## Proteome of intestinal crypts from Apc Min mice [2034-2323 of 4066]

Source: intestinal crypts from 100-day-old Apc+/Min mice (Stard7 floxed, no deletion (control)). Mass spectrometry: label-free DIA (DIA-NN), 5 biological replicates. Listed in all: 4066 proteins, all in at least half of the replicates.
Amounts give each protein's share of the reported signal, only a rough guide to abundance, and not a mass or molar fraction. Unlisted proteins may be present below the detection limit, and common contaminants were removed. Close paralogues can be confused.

- Smpd3 [37 ppm]
- Strn4 [37 ppm]
- Gcnt3 [37 ppm]
- Glb1 [37 ppm]
- Pycr2 [37 ppm]
- Kdm2a [37 ppm]
- Trim14 [37 ppm]
- Ttc4 [37 ppm]
- Mapk13 [36 ppm]
- Isca2 [36 ppm]
- Tcea1 [36 ppm]
- Cdhr5 [36 ppm]
- Dglucy [36 ppm]
- Hdac1/Hdac2 [36 ppm]
- Gorasp1 [36 ppm]
- H2-Ab1 [36 ppm]
- Kmt5c [36 ppm]
- Scrib [36 ppm]
- Sh2b1 [36 ppm]
- Cdk11b [36 ppm]
- Kpna3 [36 ppm]
- Vps11 [36 ppm]
- Fmo5 [36 ppm]
- Appl2 [36 ppm]
- Myo1f [36 ppm]
- Elmo1 [36 ppm]
- Kank1 [36 ppm]
- Dnajc1 [36 ppm]
- Chmp4b [36 ppm]
- Eif2b5 [36 ppm]
- Fdps [36 ppm]
- Msh2 [36 ppm]
- Ptpa [36 ppm]
- Timm10b [36 ppm]
- Usp14 [36 ppm]
- Micos13 [36 ppm]
- Champ1 [36 ppm]
- Tmcc3 [36 ppm]
- Cic [36 ppm]
- Otub1 [36 ppm]
- Vapa [35 ppm]
- Cd38 [35 ppm]
- Rbm17 [35 ppm]
- Ceacam1 [35 ppm]
- Zc3h4 [35 ppm]
- Nme2 [35 ppm]
- Mgat3 [35 ppm]
- Mpp1 [35 ppm]
- Cant1 [35 ppm]
- Ncor1 [35 ppm]
- Pdhx [35 ppm]
- Psma5 [35 ppm]
- Ksr1 [35 ppm]
- Pop1 [35 ppm]
- Eif3g [35 ppm]
- Nop9 [35 ppm]
- Naxe [35 ppm]
- Otud4 [35 ppm]
- Anxa5 [35 ppm]
- Acsl5 [35 ppm, detected in 4 of 5]
- Sft2d3 [35 ppm]
- Cnpy4 [35 ppm]
- Gse1 [35 ppm]
- Itprid2 [35 ppm]
- Psmc6 [35 ppm]
- Dlg1 [35 ppm]
- M6pr [35 ppm]
- Cma2 [35 ppm, detected in 3 of 5]
- As3mt [35 ppm]
- Naip6 [35 ppm]
- Gmps [35 ppm]
- Sap130 [35 ppm]
- Dnajc13 [35 ppm]
- Pcbp2 [35 ppm]
- Usp5 [35 ppm]
- Dnmt3a [35 ppm]
- Tomm34 [35 ppm]
- Plg [35 ppm, detected in 4 of 5]
- Pgam5 [35 ppm]
- Aup1 [34 ppm]
- Ncoa5 [34 ppm]
- Fut2 [34 ppm]
- Taf15 [34 ppm]
- Edc3 [34 ppm]
- Cd2bp2 [34 ppm]
- Ppie [34 ppm]
- Mtap [34 ppm]
- Hmgn5 [34 ppm]
- Rbbp6 [34 ppm]
- Rfx1 [34 ppm]
- Snx5 [34 ppm]
- Ufc1 [34 ppm]
- Gripap1 [34 ppm]
- Cavin2 [34 ppm]
- Psmd8 [34 ppm]
- Rpf2 [34 ppm]
- Steep1 [34 ppm]
- Zc3h18 [34 ppm]
- Ftsj3 [34 ppm]
- Luc7l [34 ppm]
- Nid1 [34 ppm]
- Tsc22d4 [34 ppm]
- Ctbp1 [34 ppm]
- Tex264 [34 ppm]
- Hpse [34 ppm]
- Wdfy3 [34 ppm]
- Dido1 [34 ppm]
- Pdcd4 [34 ppm]
- Kpna4 [34 ppm]
- Rap1a/Rap1b [33 ppm]
- Ccdc88c [33 ppm]
- Meaf6 [33 ppm]
- Rpp25l [33 ppm]
- Fcho2 [33 ppm]
- Dnajc7 [33 ppm]
- Znf800 [33 ppm]
- Slc35a4 [33 ppm]
- Sumf1 [33 ppm]
- Ddx27 [33 ppm]
- Isy1 [33 ppm]
- Scamp3 [33 ppm]
- Zhx2 [33 ppm]
- Pfkp [33 ppm]
- Vdac3 [33 ppm]
- Ddx56 [33 ppm]
- Kif21a [33 ppm]
- Ilk [33 ppm]
- Atp6v1d [33 ppm]
- Chtop [33 ppm]
- Tomm20 [33 ppm]
- Rhpn2 [33 ppm]
- Aip [33 ppm]
- Hbs1l [33 ppm]
- Arhgef5 [33 ppm]
- Hscb [33 ppm]
- Triobp [33 ppm]
- Ank3 [33 ppm]
- Prkcb [33 ppm]
- Acot2 [33 ppm]
- 1110059G10Rik [33 ppm]
- Fech [33 ppm]
- Exosc10 [33 ppm]
- Serhl [32 ppm]
- Abcb10 [32 ppm]
- Eif3d [32 ppm]
- Lsm6 [32 ppm]
- Picalm [32 ppm]
- Serpinh1 [32 ppm]
- Hax1 [32 ppm]
- Cda [32 ppm]
- Snrnp40 [32 ppm]
- Nars1 [32 ppm]
- Mcm5 [32 ppm]
- Gpat3 [32 ppm]
- Rnf31 [32 ppm]
- Brd1 [32 ppm]
- Ephx1 [32 ppm]
- Rab18 [32 ppm]
- Sdcbp2 [32 ppm]
- Saysd1 [32 ppm]
- Wbp11 [32 ppm]
- Cbr2 [32 ppm]
- Abhd14b [32 ppm]
- Stap2 [32 ppm]
- Anxa7 [32 ppm]
- S100a16 [32 ppm]
- Fnta [32 ppm]
- Gphn [32 ppm]
- Scyl3 [32 ppm]
- Slc26a3 [31 ppm]
- Rfc4 [31 ppm]
- Pex6 [31 ppm]
- Ssh3 [31 ppm]
- Kpna1 [31 ppm]
- Fam110a [31 ppm]
- Copz1 [31 ppm]
- Dhrs1 [31 ppm]
- Alkbh3 [31 ppm]
- Pak4 [31 ppm]
- Tut1 [31 ppm]
- Lamtor1 [31 ppm]
- Arfip1 [31 ppm]
- Iba57 [31 ppm]
- Usp19 [31 ppm]
- Rbm6 [31 ppm]
- Acbd3 [31 ppm]
- Lamb1 [31 ppm]
- Lsm7 [31 ppm]
- Fam98a [31 ppm]
- Mtmr12 [31 ppm]
- Trmt1 [31 ppm]
- Rrp15 [31 ppm]
- Sart3 [31 ppm]
- Mapre1 [31 ppm]
- Mmaa [31 ppm]
- Eps8 [31 ppm]
- Uaca [31 ppm]
- Iars1 [31 ppm]
- Cul4b [31 ppm]
- Kpna2 [31 ppm]
- Msra [30 ppm]
- Atp5if1 [30 ppm]
- Capn9 [30 ppm]
- Ptrh1 [30 ppm]
- Drg1 [30 ppm]
- Aarsd1 [30 ppm]
- Ap2m1 [30 ppm]
- Ap1g2 [30 ppm]
- Rexo4 [30 ppm]
- Paf1 [30 ppm]
- Arf4 [30 ppm]
- Exosc6 [30 ppm]
- Thop1 [30 ppm]
- Uap1 [30 ppm]
- Bicdl2 [30 ppm]
- Pck1 [30 ppm]
- Mrps9 [30 ppm]
- Ralgapa1 [30 ppm]
- Il16 [30 ppm]
- Cutc [30 ppm]
- Ube2l3 [30 ppm]
- Cx3cl1 [30 ppm]
- Fyttd1 [30 ppm]
- Lig1 [30 ppm]
- Irak4 [30 ppm]
- Ranbp3 [30 ppm]
- Rtf1 [30 ppm]
- Ptp4a2/Ptp4a1 [30 ppm]
- Csnk1d [30 ppm]
- Tbc1d20 [30 ppm]
- Mars1 [30 ppm]
- Defa20 [30 ppm]
- Ino80 [30 ppm, detected in 4 of 5]
- Eef1e1 [30 ppm]
- Supt6h [30 ppm]
- Mrtfb [30 ppm]
- Kank2 [30 ppm]
- Tpp1 [30 ppm]
- Dcxr [30 ppm]
- Ctss [29 ppm]
- Srpra [29 ppm]
- Pdlim2 [29 ppm]
- Pnkd [29 ppm]
- Pole3 [29 ppm]
- Atxn2 [29 ppm]
- Ndufs2 [29 ppm]
- Gspt1 [29 ppm]
- Tns4 [29 ppm]
- Pkp4 [29 ppm]
- Cpped1 [29 ppm]
- Dap3 [29 ppm]
- Eloa [29 ppm]
- Pcyox1 [29 ppm]
- Utrn [29 ppm]
- Nop58 [29 ppm]
- Slc27a4 [29 ppm]
- Col14a1 [29 ppm]
- Lzic [29 ppm]
- Dars1 [29 ppm]
- Ythdf3 [29 ppm]
- Iws1 [29 ppm]
- Ccdc43 [29 ppm]
- Ilvbl [29 ppm]
- Lrch4 [29 ppm]
- Dgcr8 [29 ppm]
- Ppp2r5d [29 ppm]
- Rnaseh2a [29 ppm]
- Nosip [29 ppm]
- Atp12a [29 ppm]
- Sec23b [29 ppm]
- Exoc6b [29 ppm]
- Nifk [29 ppm]
- Rnf213 [29 ppm]
- Gipc1 [29 ppm]
- Gmppa [29 ppm]
- Msh6 [29 ppm]
- Prrc2b [29 ppm]
- Gosr1 [29 ppm]
- Camk2d [29 ppm]
- Ccdc93 [29 ppm]
- Tep1 [29 ppm]
- Psma7 [29 ppm]
- Casp8 [29 ppm]
- Nufip2 [28 ppm]
- Ubap2l [28 ppm]
- Foxk2 [28 ppm]
- Ncln [28 ppm]
- Thy1 [28 ppm]
- Ndel1 [28 ppm]
- Bod1l [28 ppm]